Proteome of mouse kidney tubules after ex vivo perifusion ending in a control-then-hydrogen-peroxide treatment (1 to 262 of 6552)

Mouse kidneys were sliced and digested with collagenase to release tubule fragments, which were kept alive in perifusion chambers under a continuous flow of buffer. The study uses this platform to follow kidney metabolism over time under defined stimuli. In this condition the final treatment is coded as control followed by hydrogen peroxide, an oxidant used to impose oxidative stress. Proteins were then extracted from the tissue pellets.

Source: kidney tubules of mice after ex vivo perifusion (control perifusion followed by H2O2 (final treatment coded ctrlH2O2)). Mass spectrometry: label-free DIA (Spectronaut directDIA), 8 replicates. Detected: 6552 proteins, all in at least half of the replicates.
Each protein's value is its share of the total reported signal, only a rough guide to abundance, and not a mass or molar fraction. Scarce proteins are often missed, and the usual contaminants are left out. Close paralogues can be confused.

| gene | amount (ppm) | found in |
| --- | --- | --- |
| Slc25a5 | 28000 | 8/8 |
| Atp5f1b | 24000 | 8/8 |
| Acsm2 | 15000 | 8/8 |
| H4c1 | 13000 | 8/8 |
| H2ac4/H2ac6/H2ac7/… | 13000 | 8/8 |
| H3c2 | 11000 | 8/8 |
| Hspd1 | 11000 | 8/8 |
| Cox6c | 9800 | 8/8 |
| Atp5f1a | 9100 | 8/8 |
| Ass1 | 8500 | 8/8 |
| Atp1a1 | 8100 | 8/8 |
| Gapdh | 8100 | 8/8 |
| Pc | 7400 | 8/8 |
| Mtco2 | 7300 | 8/8 |
| Got2 | 6900 | 8/8 |
| Aldh6a1 | 6800 | 8/8 |
| Aldob | 6800 | 8/8 |
| Aco2 | 6200 | 8/8 |
| Atp5f1d | 5900 | 8/8 |
| Aldh4a1 | 5800 | 8/8 |
| Slc27a2 | 5800 | 8/8 |
| Hspe1 | 5500 | 8/8 |
| Idh2 | 5400 | 8/8 |
| Ca2 | 5200 | 8/8 |
| Sfxn1 | 4900 | 8/8 |
| Aldh2 | 4800 | 8/8 |
| Ndufa4 | 4700 | 8/8 |
| Cox4i1 | 4600 | 8/8 |
| Keg1 | 4400 | 8/8 |
| Hadh | 4300 | 8/8 |
| Cyp4b1 | 4100 | 8/8 |
| Acadm | 3800 | 8/8 |
| Acaa2 | 3800 | 8/8 |
| Etfb | 3700 | 8/8 |
| H1-4 | 3700 | 8/8 |
| Acat1 | 3700 | 8/8 |
| Idh3a | 3700 | 8/8 |
| Eef1a1 | 3600 | 8/8 |
| Atp6v1a | 3600 | 8/8 |
| Aldoa | 3500 | 8/8 |
| Idh1 | 3400 | 8/8 |
| Prdx1 | 3400 | 8/8 |
| Akr1a1 | 3300 | 8/8 |
| Uqcrc2 | 3300 | 8/8 |
| Mdh2 | 3200 | 8/8 |
| Cox7a2 | 3200 | 8/8 |
| Ogdh | 3200 | 8/8 |
| Oxct1 | 3200 | 8/8 |
| Tufm | 3200 | 8/8 |
| Ldhb | 3200 | 8/8 |
| Ldhd | 3200 | 8/8 |
| Atp5pb | 3000 | 8/8 |
| Prdx5 | 3000 | 8/8 |
| Acy3 | 3000 | 8/8 |
| Sord | 3000 | 8/8 |
| Atp5f1e | 3000 | 8/8 |
| Cat | 3000 | 8/8 |
| Uqcrq | 2900 | 8/8 |
| Lrp2 | 2900 | 8/8 |
| Ivd | 2900 | 8/8 |
| Vil1 | 2900 | 8/8 |
| Sod1 | 2900 | 8/8 |
| Mdh1 | 2800 | 8/8 |
| Phb1 | 2800 | 8/8 |
| Sucla2 | 2700 | 8/8 |
| Ndufs1 | 2700 | 8/8 |
| Cox6b1 | 2600 | 8/8 |
| Pecr | 2600 | 8/8 |
| Etfa | 2500 | 8/8 |
| Atp5f1c | 2500 | 8/8 |
| Atp5if1 | 2500 | 8/8 |
| Uqcrb | 2500 | 8/8 |
| Nherf1 | 2500 | 8/8 |
| Cycs | 2300 | 8/8 |
| Akr1c21 | 2300 | 8/8 |
| Actb | 2200 | 8/8 |
| Mtarc2 | 2200 | 8/8 |
| Sdha | 2100 | 8/8 |
| Acads | 2100 | 8/8 |
| Uqcrc1 | 2000 | 8/8 |
| Hspa5 | 2000 | 8/8 |
| Ndufb11 | 2000 | 8/8 |
| Gm2a | 2000 | 8/8 |
| Fxyd2 | 1900 | 8/8 |
| Echs1 | 1900 | 8/8 |
| Suclg2 | 1900 | 8/8 |
| Coq9 | 1900 | 8/8 |
| Cox5b | 1900 | 8/8 |
| Sptbn1 | 1800 | 8/8 |
| Hadha | 1800 | 8/8 |
| Phb2 | 1800 | 8/8 |
| Dlst | 1800 | 8/8 |
| Dhrs4 | 1800 | 8/8 |
| H2bc7/H2bc9/H2bc4/… | 1800 | 8/8 |
| H1-0 | 1800 | 8/8 |
| Snx16 | 1800 | 7/8 |
| Pdhb | 1800 | 8/8 |
| Uqcrfs1 | 1700 | 8/8 |
| Ndrg1 | 1700 | 8/8 |
| Pdia3 | 1700 | 8/8 |
| Atp6v1e1 | 1700 | 8/8 |
| Amacr | 1700 | 8/8 |
| Dlat | 1700 | 8/8 |
| Ak4 | 1600 | 8/8 |
| Gsta13 | 1600 | 8/8 |
| Parp4 | 1600 | 8/8 |
| Atp5pd | 1600 | 8/8 |
| Pah | 1600 | 8/8 |
| Atp5po | 1600 | 8/8 |
| Eef2 | 1600 | 8/8 |
| Pmpcb | 1600 | 8/8 |
| Vdac1 | 1600 | 8/8 |
| Glud1 | 1600 | 8/8 |
| Hadhb | 1500 | 8/8 |
| Bsg | 1500 | 8/8 |
| Gatd3 | 1500 | 8/8 |
| Sod2 | 1500 | 8/8 |
| Slc25a3 | 1500 | 8/8 |
| Chdh | 1500 | 8/8 |
| Pcca | 1500 | 8/8 |
| Gpx1 | 1500 | 8/8 |
| Ak2 | 1500 | 8/8 |
| Hspa9 | 1500 | 8/8 |
| Ndufa12 | 1500 | 8/8 |
| Rdx | 1500 | 8/8 |
| Selenbp1 | 1500 | 8/8 |
| Rab1b | 1400 | 8/8 |
| Abcd3 | 1400 | 8/8 |
| Cyc1 | 1400 | 8/8 |
| Atp5me | 1400 | 8/8 |
| Sdhb | 1400 | 8/8 |
| Fh | 1400 | 8/8 |
| Pkm | 1400 | 8/8 |
| Asl | 1400 | 8/8 |
| Ces1d | 1400 | 8/8 |
| Dld | 1400 | 8/8 |
| Rps4x | 1400 | 8/8 |
| Tkfc | 1300 | 8/8 |
| Hibadh | 1300 | 8/8 |
| Nudt19 | 1300 | 8/8 |
| H1-3 | 1300 | 8/8 |
| Tuba1b | 1300 | 8/8 |
| Hsd17b10 | 1300 | 8/8 |
| Glyat | 1300 | 8/8 |
| Ndufa13 | 1300 | 8/8 |
| Ldha | 1300 | 8/8 |
| Pdzk1 | 1300 | 8/8 |
| Ces1c | 1300 | 8/8 |
| Canx | 1300 | 8/8 |
| Rida | 1300 | 8/8 |
| Immt | 1300 | 8/8 |
| Eif5a | 1200 | 8/8 |
| Ndufv1 | 1200 | 8/8 |
| Grhpr | 1200 | 8/8 |
| Mpc1 | 1200 | 8/8 |
| Cox7c | 1200 | 8/8 |
| Cpt1a | 1200 | 8/8 |
| Qdpr | 1200 | 8/8 |
| Acsl1 | 1200 | 8/8 |
| Aldh9a1 | 1200 | 8/8 |
| Echdc2 | 1200 | 8/8 |
| Hsd17b4 | 1200 | 8/8 |
| Kdm5a | 1100 | 8/8 |
| Tpm3 | 1100 | 8/8 |
| Hspg2 | 1100 | 8/8 |
| Rpl8 | 1100 | 8/8 |
| Ezr | 1100 | 8/8 |
| Shmt2 | 1100 | 8/8 |
| Rps27a | 1100 | 8/8 |
| Tkt | 1100 | 8/8 |
| Gstz1 | 1100 | 8/8 |
| Slc22a1 | 1100 | 8/8 |
| Fah | 1100 | 8/8 |
| Dbt | 1100 | 8/8 |
| Hsp90ab1 | 1100 | 8/8 |
| Atp1a3 | 1100 | 8/8 |
| Ndufb2 | 1100 | 8/8 |
| Uqcr10 | 1100 | 8/8 |
| Pdha1 | 1100 | 8/8 |
| Idh3g | 1000 | 8/8 |
| Acadl | 1000 | 8/8 |
| Atp2a2 | 1000 | 8/8 |
| Ndufa10 | 1000 | 8/8 |
| Ndufa7 | 1000 | 8/8 |
| Acadvl | 1000 | 8/8 |
| Cltrn | 1000 | 8/8 |
| Atp5mf | 1000 | 8/8 |
| Cdh16 | 1000 | 8/8 |
| Slc4a4 | 1000 | 8/8 |
| Rpl6 | 1000 | 8/8 |
| P4hb | 1000 | 8/8 |
| Aldh1l1 | 1000 | 8/8 |
| Slc25a11 | 990 | 8/8 |
| Ces1f | 980 | 8/8 |
| Rps14 | 980 | 8/8 |
| Gnb2 | 970 | 8/8 |
| Ppia | 960 | 8/8 |
| Mthfd1 | 960 | 8/8 |
| Ndufb3 | 960 | 8/8 |
| Nme2 | 960 | 8/8 |
| Rpl35 | 960 | 8/8 |
| Arf3/Arf1 | 960 | 8/8 |
| Gk | 950 | 8/8 |
| Park7 | 950 | 8/8 |
| Slc3a2 | 940 | 8/8 |
| Ndufb8 | 940 | 8/8 |
| Ndufs3 | 940 | 8/8 |
| Lactb2 | 930 | 8/8 |
| Ywhaz | 930 | 8/8 |
| Etfdh | 920 | 8/8 |
| Cyb5a | 920 | 8/8 |
| Ehhadh | 910 | 8/8 |
| Pipox | 910 | 8/8 |
| Slc5a2 | 910 | 8/8 |
| Psmd4 | 910 | 8/8 |
| Cyb5b | 900 | 8/8 |
| Hnrnpa0 | 900 | 8/8 |
| Ndufc2 | 900 | 8/8 |
| Decr1 | 900 | 8/8 |
| Rps25 | 900 | 8/8 |
| Tubb4b | 890 | 8/8 |
| Sardh | 880 | 8/8 |
| Aass | 880 | 8/8 |
| Cotl1 | 870 | 8/8 |
| Gpd1 | 870 | 8/8 |
| Chchd3 | 860 | 8/8 |
| Ugt1a7 | 860 | 8/8 |
| Rab11b | 860 | 8/8 |
| Ndufb5 | 860 | 8/8 |
| Tst | 850 | 8/8 |
| Slc22a2 | 850 | 8/8 |
| Slc25a10 | 850 | 8/8 |
| Ndufa9 | 850 | 8/8 |
| Ywhae | 840 | 8/8 |
| Tmt1a | 840 | 8/8 |
| Rps3a | 840 | 8/8 |
| Hoga1 | 840 | 8/8 |
| Aco1 | 830 | 8/8 |
| Gstm2 | 830 | 8/8 |
| Hspa8 | 830 | 8/8 |
| Anpep | 830 | 8/8 |
| Cyb5r3 | 820 | 8/8 |
| Aqp1 | 820 | 8/8 |
| Ndufa6 | 820 | 8/8 |
| Ggt1 | 810 | 8/8 |
| Slc25a13 | 800 | 8/8 |
| Rpl7a | 790 | 8/8 |
| Rpl10a | 790 | 8/8 |
| Gpx3 | 780 | 8/8 |
| Gpi | 770 | 8/8 |
| Rps9 | 770 | 8/8 |
| Aadat | 770 | 8/8 |
| Slc25a4 | 770 | 8/8 |
| Acad9 | 770 | 8/8 |
| Rps6 | 770 | 8/8 |
| Spr | 760 | 8/8 |
| Acot3 | 760 | 8/8 |
| Mccc2 | 760 | 8/8 |
| Rab8a | 750 | 8/8 |
| Taldo1 | 750 | 8/8 |
| Apool | 740 | 8/8 |
| Mccc1 | 740 | 8/8 |

Mitochondrial proteins dominate the top of the list: ATP synthase subunits, the ADP/ATP translocase, cytochrome c oxidase subunits and enzymes of fatty acid oxidation and the citric acid cycle, in line with the high oxidative capacity of proximal tubules. Proximal tubule markers such as Acsm2, Slc27a2, Keg1, Cyp4b1 and aldolase B rank highly.